Bos taurus TMEM11 (Transmembrane protein 11, mitochondrial)

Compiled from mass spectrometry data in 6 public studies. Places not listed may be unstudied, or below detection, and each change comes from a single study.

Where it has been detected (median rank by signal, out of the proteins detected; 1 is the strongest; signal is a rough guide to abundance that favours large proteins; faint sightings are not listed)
- sperm | rank 580 of 1700 (3 studies, 500 to 650)
- kidney | rank 2200 of 5200 (1 study)
- myoblasts | rank 2400 of 4800 (1 study)

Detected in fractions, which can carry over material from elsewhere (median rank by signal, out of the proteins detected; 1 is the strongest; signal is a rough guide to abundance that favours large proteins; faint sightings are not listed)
- heart, mitochondria | rank 520 of 3500 (1 study)

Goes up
- conventional differentiation medium vs undifferentiated myoblasts in myoblast medium — primary bovine myoblast lines derived from skeletal muscle and expanded in culture — 1.5× (n=2)